Versican core protein (VCAN) in Bos taurus

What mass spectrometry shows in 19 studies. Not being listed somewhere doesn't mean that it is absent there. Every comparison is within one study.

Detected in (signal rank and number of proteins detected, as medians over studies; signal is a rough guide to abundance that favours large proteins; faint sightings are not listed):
- cerebral cortex — rank 220 of 1200 (1 study)
- cumulus cells — rank 320 of 2100 (1 study)
- rumen epithelium — rank 470 of 3000 (1 study)
- oocytes — rank 300 of 700 (2 studies, 140 to 450)
- vitreous humor — rank 410 of 1200 (1 study)
- arcuate nucleus — rank 990 of 4300 (1 study)
- corpus luteum — rank 670 of 1700 (1 study)
- submandibular gland — rank 940 of 3100 (1 study)
- anterior pituitary — rank 1200 of 3800 (1 study)
- testis — rank 1500 of 4400 (1 study)
- embryo — rank 1200 of 1700 (1 study)

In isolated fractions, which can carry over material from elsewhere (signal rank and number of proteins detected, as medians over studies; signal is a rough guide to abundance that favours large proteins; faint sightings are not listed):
- ovarian cortex, decellularized extracellular matrix — rank 12 of 1900 (1 study)
- ovarian medulla, decellularized extracellular matrix — rank 68 of 2200 (1 study)
- uterine fluid, extracellular vesicles — rank 59 of 1600 (2 studies, 31 to 87)
- oviduct, decellularized extracellular matrix — rank 130 of 2500 (1 study)
- endometrium, decellularized extracellular matrix — rank 180 of 1900 (1 study)
- bone, guanidine HCl extract — rank 110 of 620 (1 study)
- blood serum, filter-retained particles — rank 280 of 1100 (1 study)

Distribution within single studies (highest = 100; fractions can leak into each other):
- ovarian cortex decellularized extracellular matrix 100, ovarian medulla decellularized extracellular matrix 7, oviduct decellularized extracellular matrix 4, endometrium decellularized extracellular matrix 1

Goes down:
- high plane of nutrition vs moderate plane of nutrition, in anterior pituitary gland of 21-week-old Angus heifer calves: 3.1× (n=12)
- TNFα/IL-6/sIL-6R cytokines vs untreated, in culture medium of knee articular cartilage explants from 1-2-week-old calves: 1.9× (n=3)
- mechanical injury vs uninjured, in culture medium of knee articular cartilage explants from 1-2-week-old calves: 1.7× (n=3)
- dexamethasone vs untreated, in culture medium of knee articular cartilage explants from 1-2-week-old calves: 1.5× (n=3)
- heat inactivation after EV depletion vs no heat inactivation, in small extracellular vesicles isolated by ultracentrifugation from foetal bovine serum: 3× (n=3)

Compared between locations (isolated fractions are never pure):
- endometrium vs oviduct, in Bos taurus decellularized extracellular matrix: 2.1× lower (n=10)
- ovarian cortex vs ovarian medulla, in Bos taurus decellularized extracellular matrix: 7.6× higher (n=10)